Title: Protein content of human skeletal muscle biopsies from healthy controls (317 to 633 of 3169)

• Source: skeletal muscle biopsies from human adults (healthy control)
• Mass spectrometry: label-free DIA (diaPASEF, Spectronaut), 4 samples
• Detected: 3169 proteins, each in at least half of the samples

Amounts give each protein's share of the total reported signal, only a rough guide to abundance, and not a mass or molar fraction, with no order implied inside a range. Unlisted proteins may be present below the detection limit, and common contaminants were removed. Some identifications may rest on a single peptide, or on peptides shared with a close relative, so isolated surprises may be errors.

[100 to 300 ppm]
• Mth938 domain-containing protein (AAMDC)
• 3-ketoacyl-CoA thiolase, mitochondrial (ACAA2)
• Short-chain specific acyl-CoA dehydrogenase, mitochondrial (ACADS)
• Cytoplasmic aconitate hydratase (ACO1)
• Acyl-coenzyme A thioesterase 1 (ACOT1)
• Beta-actin-like protein 2 (ACTBL2)
• Alpha-actinin-4 (ACTN4)
• Alpha-centractin (ACTR1A)
• [Protein ADP-ribosylarginine] hydrolase-like protein 1 (ADPRHL1)
• Adenylosuccinate lyase (ADSL)
• Adenosylhomocysteinase (AHCY)
• Apoptosis-inducing factor 1, mitochondrial (AIFM1)
• GTP:AMP phosphotransferase AK3, mitochondrial (AK3)
• Aldehyde dehydrogenase X, mitochondrial (ALDH1B1)
• Cytosolic 10-formyltetrahydrofolate dehydrogenase (ALDH1L1)
• Delta-1-pyrroline-5-carboxylate dehydrogenase, mitochondrial (ALDH4A1)
• 4-trimethylaminobutyraldehyde dehydrogenase (ALDH9A1)
• AMP deaminase 3 (AMPD3)
• Annexin A11 (ANXA11)
• Annexin A7 (ANXA7)
• Amine oxidase [copper-containing] 3 (AOC3)
• Serum amyloid P-component (APCS)
• Acylamino-acid-releasing enzyme (APEH)
• Asporin (ASPN)
• Bifunctional purine biosynthesis protein ATIC (ATIC)
• ATP synthase F(1) complex subunit delta, mitochondrial (ATP5F1D)
• ATP synthase F(0) complex subunit g, mitochondrial (ATP5MG)
• BAG family molecular chaperone regulator 3 (BAG3)
• Biglycan (BGN)
• Flavin reductase (NADPH) (BLVRB)
• Complement C4-B (C4B)
• Calmodulin-1 (CALM1/CALM2/CALM3)
• Calreticulin (CALR)
• Calcium/calmodulin-dependent protein kinase type II subunit beta (CAMK2B)
• Calcium/calmodulin-dependent protein kinase type II subunit delta (CAMK2D)
• Calnexin (CANX)
• Calpain-1 catalytic subunit (CAPN1)
• Calpain small subunit 1 (CAPNS1)
• F-actin-capping protein subunit beta (CAPZB)
• Catalase (CAT)
• Caveolin-1 (CAV1)
• Caveolae-associated protein 1 (CAVIN1)
• Carbonyl reductase [NADPH] 1 (CBR1)
• T-complex protein 1 subunit beta (CCT2)
• T-complex protein 1 subunit gamma (CCT3)
• T-complex protein 1 subunit epsilon (CCT5)
• T-complex protein 1 subunit theta (CCT8)
• Cofilin-1 (CFL1)
• Cartilage intermediate layer protein 1 (CILP)
• CAP-Gly domain-containing linker protein 1 (CLIP1)
• Methylosome subunit pICln (CLNS1A)
• Clusterin (CLU)
• Cardiomyopathy-associated protein 5 (CMYA5)
• Collagen alpha-1(XIV) chain (COL14A1)
• Collagen alpha-1(XV) chain (COL15A1)
• Collagen alpha-1(IV) chain (COL4A1)
• Ubiquinone biosynthesis protein COQ9, mitochondrial (COQ9)
• Cytochrome c oxidase subunit 5A, mitochondrial (COX5A)
• Cytochrome c oxidase subunit 6C (COX6C)
• Cytochrome c oxidase subunit 7A1, mitochondrial (COX7A1)
• Ceruloplasmin (CP)
• Quinone oxidoreductase (CRYZ)
• Cathepsin D (CTSD)
• Protein CutA (CUTA)
• NADH-cytochrome b5 reductase 3 (CYB5R3)
• N(G),N(G)-dimethylarginine dimethylaminohydrolase 1 (DDAH1)
• DNA damage-binding protein 1 (DDB1)
• ATP-dependent RNA helicase DDX1 (DDX1)
• Spliceosome RNA helicase DDX39B (DDX39B)
• 2,4-dienoyl-CoA reductase [(3E)-enoyl-CoA-producing], mitochondrial (DECR1)
• Dihydrolipoyl dehydrogenase, mitochondrial (DLD)
• Dihydrolipoyllysine-residue succinyltransferase component of 2-oxoglutarate dehydrogenase complex, mitochondrial (DLST)
• Delta(3,5)-Delta(2,4)-dienoyl-CoA isomerase, mitochondrial (ECH1)
• Enoyl-CoA hydratase, mitochondrial (ECHS1)
• Enoyl-CoA delta isomerase 1, mitochondrial (ECI1)
• Proteasome adapter and scaffold protein ECM29 (ECPAS)
• Early endosome antigen 1 (EEA1)
• Elongation factor 1-delta (EEF1D)
• Elongation factor 1-gamma (EEF1G)
• EH domain-containing protein 1 (EHD1)
• EH domain-containing protein 2 (EHD2)
• Eukaryotic translation initiation factor 3 subunit A (EIF3A)
• Eukaryotic initiation factor 4A-II (EIF4A2)
• Eukaryotic translation initiation factor 5A-1 (EIF5A)
• Epoxide hydrolase 1 (EPHX1)
• Bifunctional glutamate/proline--tRNA ligase (EPRS1)
• Electron transfer flavoprotein subunit alpha, mitochondrial (ETFA)
• Electron transfer flavoprotein-ubiquinone oxidoreductase, mitochondrial (ETFDH)
• Four and a half LIM domains protein 3 (FHL3)
• FH1/FH2 domain-containing protein 1 (FHOD1)
• Peptidyl-prolyl cis-trans isomerase FKBP1A (FKBP1A)
• Peptidyl-prolyl cis-trans isomerase FKBP3 (FKBP3)
• Ferritin heavy chain (FTH1)
• Guanidinoacetate N-methyltransferase (GAMT)
• Neutral alpha-glucosidase AB (GANAB)
• Glutamine amidotransferase-like class 1 domain-containing protein 3, mitochondrial (GATD3)
• 1,4-alpha-glucan-branching enzyme (GBE1)
• Glutamate dehydrogenase 1, mitochondrial (GLUD1)
• Glycerol-3-phosphate dehydrogenase 1-like protein (GPD1L)
• Glycerol-3-phosphate dehydrogenase, mitochondrial (GPD2)
• Alanine aminotransferase 1 (GPT)
• Glyoxylate reductase/hydroxypyruvate reductase (GRHPR)
• Glutathione S-transferase Mu 3 (GSTM3)
• Glycogenin-1 (GYG1)
• Histone H1.0 (H1-0)
• Putative histone H2B type 2-C (H2BC20P/H2BC19P)
• Hydroxyacylglutathione hydrolase, mitochondrial (HAGH)
• Heme-binding protein 2 (HEBP2)
• 3-hydroxyisobutyrate dehydrogenase, mitochondrial (HIBADH)
• Adenosine 5'-monophosphoramidase HINT1 (HINT1)
• Heterogeneous nuclear ribonucleoprotein A1 (HNRNPA1)
• Heterogeneous nuclear ribonucleoproteins A2/B1 (HNRNPA2B1)
• Heterogeneous nuclear ribonucleoproteins C1/C2 (HNRNPC)
• Heterogeneous nuclear ribonucleoprotein D0 (HNRNPD)
• Heterogeneous nuclear ribonucleoprotein H (HNRNPH1)
• Heterogeneous nuclear ribonucleoprotein K (HNRNPK)
• Heterogeneous nuclear ribonucleoprotein M (HNRNPM)
• Heterogeneous nuclear ribonucleoprotein U (HNRNPU)
• Sarcoplasmic reticulum histidine-rich calcium-binding protein (HRC)
• Heat shock 70 kDa protein 4 (HSPA4)
• E3 ubiquitin-protein ligase HUWE1 (HUWE1)
• Isocitrate dehydrogenase [NAD] subunit alpha, mitochondrial (IDH3A)
• Immunoglobulin heavy constant alpha 2 (IGHA2)
• Immunoglobulin heavy constant gamma 2 (IGHG2)
• Immunoglobulin heavy constant mu (IGHM)
• Immunoglobulin lambda constant 7 (IGLC7)
• Importin-5 (IPO5)
• Ras GTPase-activating-like protein IQGAP1 (IQGAP1)
• Junctophilin-1 (JPH1)
• Importin subunit beta-1 (KPNB1)
• Laminin subunit alpha-5 (LAMA5)
• Laminin subunit beta-1 (LAMB1)
• Plastin-2 (LCP1)
• Galectin-3 (LGALS3)
• Lamin-B2 (LMNB2)
• Leucine-rich PPR motif-containing protein, mitochondrial (LRPPRC)
• Leucine-rich repeat-containing protein 20 (LRRC20)
• Leucine-rich repeat-containing protein 47 (LRRC47)
• Leukotriene A-4 hydrolase (LTA4H)
• ADP-ribose glycohydrolase MACROD1 (MACROD1)
• Core histone macro-H2A.1 (MACROH2A1)
• Amine oxidase [flavin-containing] B (MAOB)
• Glutathione S-transferase 3, mitochondrial (MGST3)
• Macrophage migration inhibitory factor (MIF)
• Muscular LMNA-interacting protein (MLIP)
• Moesin (MSN)
• C-1-tetrahydrofolate synthase, cytoplasmic (MTHFD1)
• Musculoskeletal embryonic nuclear protein 1 (MUSTN1)
• Major vault protein (MVP)
• Myosin-binding protein H (MYBPH)
• Myosin-13 (MYH13)
• Myosin-14 (MYH14)
• Myosin-6 (MYH6)
• Myosin regulatory light chain 12B (MYL12B/MYL12A)
• Myosin light chain 5 (MYL5)
• Myosin light chain kinase 2, skeletal/cardiac muscle (MYLK2)
• Unconventional myosin-XVIIIa (MYO18A)
• Myozenin-3 (MYOZ3)
• Myopalladin (MYPN)
• Nucleosome assembly protein 1-like 4 (NAP1L4)
• Alpha-soluble NSF attachment protein (NAPA)
• Nucleolin (NCL)
• NADH dehydrogenase [ubiquinone] 1 alpha subcomplex subunit 10, mitochondrial (NDUFA10)
• NADH dehydrogenase [ubiquinone] 1 alpha subcomplex subunit 12 (NDUFA12)
• NADH dehydrogenase [ubiquinone] 1 alpha subcomplex subunit 2 (NDUFA2)
• NADH dehydrogenase [ubiquinone] 1 alpha subcomplex subunit 5 (NDUFA5)
• NADH dehydrogenase [ubiquinone] 1 alpha subcomplex subunit 8 (NDUFA8)
• NADH dehydrogenase [ubiquinone] 1 beta subcomplex subunit 10 (NDUFB10)
• NADH dehydrogenase [ubiquinone] 1 beta subcomplex subunit 4 (NDUFB4)
• NADH dehydrogenase [ubiquinone] 1 beta subcomplex subunit 8, mitochondrial (NDUFB8)
• NADH dehydrogenase [ubiquinone] 1 beta subcomplex subunit 9 (NDUFB9)
• NADH dehydrogenase [ubiquinone] iron-sulfur protein 2, mitochondrial (NDUFS2)
• NADH dehydrogenase [ubiquinone] iron-sulfur protein 7, mitochondrial (NDUFS7)
• NADH dehydrogenase [ubiquinone] iron-sulfur protein 8, mitochondrial (NDUFS8)
• Nidogen-2 (NID2)
• Nucleoside diphosphate kinase (NME1-NME2)
• NSFL1 cofactor p47 (NSFL1C)
• Cytosolic 5'-nucleotidase 3A (NT5C3A)
• Mimecan (OGN)
• Obg-like ATPase 1 (OLA1)
• Alpha-1-acid glycoprotein 1 (ORM1)
• Poly(rC)-binding protein 1 (PCBP1)
• Protein-L-isoaspartate(D-aspartate) O-methyltransferase (PCMT1)
• Prenylcysteine oxidase 1 (PCYOX1)
• Programmed cell death 6-interacting protein (PDCD6IP)
• Pyruvate dehydrogenase E1 component subunit alpha, somatic form, mitochondrial (PDHA1)
• Pyruvate dehydrogenase protein X component, mitochondrial (PDHX)
• PDZ and LIM domain protein 1 (PDLIM1)
• Phosphoglucomutase-like protein 5 (PGM5)
• Glycerol-3-phosphate phosphatase (PGP)
• Prohibitin 1 (PHB1)
• Phosphorylase b kinase regulatory subunit alpha, skeletal muscle isoform (PHKA1)
• Phosphorylase b kinase regulatory subunit beta (PHKB)
• Perilipin-3 (PLIN3)
• Periostin (POSTN)
• Serine/threonine-protein phosphatase 2A catalytic subunit alpha isoform (PPP2CA)
• Serine/threonine-protein phosphatase 2A 55 kDa regulatory subunit B alpha isoform (PPP2R2A)
• Peroxiredoxin-5, mitochondrial (PRDX5)
• cAMP-dependent protein kinase catalytic subunit alpha (PRKACA)
• cAMP-dependent protein kinase type I-alpha regulatory subunit (PRKAR1A)
• cAMP-dependent protein kinase type II-alpha regulatory subunit (PRKAR2A)
• Proline-rich basic protein 1 (PROB1)
• Proteasome subunit alpha type-5 (PSMA5)
• Proteasome subunit alpha type-7 (PSMA7)
• Proteasome subunit beta type-2 (PSMB2)
• 26S proteasome regulatory subunit 7 (PSMC2)
• 26S proteasome regulatory subunit 6A (PSMC3)
• 26S proteasome non-ATPase regulatory subunit 2 (PSMD2)
• Proteasome activator complex subunit 2 (PSME2)
• Ras-related protein Rab-10 (RAB10)
• Ras-related protein Rab-1B (RAB1B)
• Ras-related protein Rab-7a (RAB7A)
• GTP-binding nuclear protein Ran (RAN)
• Ras-related protein Rap-2b (RAP2B)
• Large ribosomal subunit protein uL15 (RPL27A)
• Large ribosomal subunit protein eL31 (RPL31)
• Large ribosomal subunit protein uL4 (RPL4)
• Large ribosomal subunit protein eL6 (RPL6)
• Large ribosomal subunit protein uL30 (RPL7)
• Large ribosomal subunit protein uL10 (RPLP0)
• Large ribosomal subunit protein P2 (RPLP2)
• Dolichyl-diphosphooligosaccharide--protein glycosyltransferase subunit 1 (RPN1)
• Small ribosomal subunit protein uS13 (RPS18)
• Small ribosomal subunit protein uS3 (RPS3)
• Small ribosomal subunit protein uS4 (RPS9)
• Small ribosomal subunit protein uS2 (RPSA)
• Reticulon-2 (RTN2)
• Reticulon-4 (RTN4)
• Protein S100-A10 (S100A10)
• Protein S100-A13 (S100A13)
• Small COPII coat GTPase SAR1B (SAR1B)
• Succinate dehydrogenase [ubiquinone] flavoprotein subunit, mitochondrial (SDHA)
• Leukocyte elastase inhibitor (SERPINB1)
• Serpin B6 (SERPINB6)
• Plasma protease C1 inhibitor (SERPING1)
• Alpha-sarcoglycan (SGCA)
• SH3 domain-binding glutamic acid-rich protein (SH3BGR)
• Band 3 anion transport protein (SLC4A1)
• Sarcolemmal membrane-associated protein (SLMAP)
• Smoothelin-like protein 1 (SMTNL1)
• Superoxide dismutase [Cu-Zn] (SOD1)
• Striated muscle preferentially expressed protein kinase (SPEG)
• Spectrin alpha chain, erythrocytic 1 (SPTA1)
• Hsc70-interacting protein (ST13)
• Signal transducer and activator of transcription 1-alpha/beta (STAT1)
• Starch-binding domain-containing protein 1 (STBD1)
• Stomatin-like protein 2, mitochondrial (STOML2)
• Serine-threonine kinase receptor-associated protein (STRAP)
• Succinate--CoA ligase [ADP-forming] subunit beta, mitochondrial (SUCLA2)
• Synaptopodin (SYNPO)
• Transgelin-2 (TAGLN2)
• T-complex protein 1 subunit alpha (TCP1)
• Talin-2 (TLN2)
• Tropomodulin-1 (TMOD1)
• Target of Myb1 membrane trafficking protein (TOM1)
• Tubulin alpha-4A chain (TUBA4A)
• Tubulin beta-6 chain (TUBB6)
• Elongation factor Tu, mitochondrial (TUFM)
• Thioredoxin (TXN)
• Thymidine phosphorylase (TYMP)
• Ubiquitin-conjugating enzyme E2 N (UBE2N)
• Protein unc-45 homolog B (UNC45B)
• General vesicular transport factor p115 (USO1)
• Ubiquitin carboxyl-terminal hydrolase 14 (USP14)
• Ubiquitin carboxyl-terminal hydrolase 5 (USP5)
• Vesicle-associated membrane protein-associated protein B/C (VAPB)
• Non-selective voltage-gated ion channel VDAC3 (VDAC3)
• Vitronectin (VTN)
• Tryptophan--tRNA ligase, cytoplasmic (WARS1)
• X-ray repair cross-complementing protein 6 (XRCC6)
• Y-box-binding protein 3 (YBX3)
• 14-3-3 protein zeta/delta (YWHAZ)

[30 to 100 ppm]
• Putative protein-lysine deacylase ABHD14B (ABHD14B)
• Mitochondrial inner membrane m-AAA protease component AFG3L2 (AFG3L2)
• Apolipoprotein A-IV (APOA4)
• ADP-ribosylation factor 3 (ARF3/ARF1)
• Actin-related protein 2/3 complex subunit 5-like protein (ARPC5L)
• Biliverdin reductase A (BLVRA)
• Voltage-dependent L-type calcium channel subunit alpha-1S (CACNA1S)
• Calpain-2 catalytic subunit (CAPN2)
• T-complex protein 1 subunit delta (CCT4)
• Cytosolic non-specific dipeptidase (CNDP2)
• Collagen alpha-1(XVIII) chain (COL18A1)
• Mast cell carboxypeptidase A (CPA3)
• Carnitine O-palmitoyltransferase 1, muscle isoform (CPT1B)
• Acyl-CoA-binding protein (DBI)
• Dolichyl-diphosphooligosaccharide--protein glycosyltransferase 48 kDa subunit (DDOST)
• ATP-dependent RNA helicase A (DHX9)
• Dihydropyrimidinase-related protein 2 (DPYSL2)
• Hemoglobin subunit gamma-1 (HBG1)
• HLA class I histocompatibility antigen, A alpha chain (HLA-A)
• Isoleucine--tRNA ligase, mitochondrial (IARS2)
• Importin subunit alpha-4 (KPNA3)
• Leiomodin-3 (LMOD3)
• NADP-dependent malic enzyme (ME1)
• Mannose-6-phosphate isomerase (MPI)
• Unconventional myosin-Ic (MYO1C)
• Peptidyl-prolyl cis-trans isomerase B (PPIB)
• Protein phosphatase 3 catalytic subunit alpha (PPP3CA)
• 26S proteasome non-ATPase regulatory subunit 1 (PSMD1)
• 26S proteasome non-ATPase regulatory subunit 11 (PSMD11)
• Prostaglandin reductase 2 (PTGR2)
• Ras-related protein Rab-11B (RAB11B)
• Small ribosomal subunit protein RACK1 (RACK1)
• Aminopeptidase B (RNPEP)
• Large ribosomal subunit protein uL1 (RPL10A)
• Small ribosomal subunit protein eS19 (RPS19)
• Small ribosomal subunit protein eS28 (RPS28)
• Small ribosomal subunit protein eS4, X isoform (RPS4X)
• Ribosomal protein S6 kinase alpha-3 (RPS6KA3)
• Gamma-sarcoglycan (SGCG)
• SH3 and cysteine-rich domain-containing protein 3 (STAC3)
• ATP-dependent RNA helicase SUPV3L1, mitochondrial (SUPV3L1)
• Transaldolase (TALDO1)
• Beta-taxilin (TXLNB)
• Ubiquitin carboxyl-terminal hydrolase isozyme L1 (UCHL1)
• Vesicle-associated membrane protein-associated protein A (VAPA)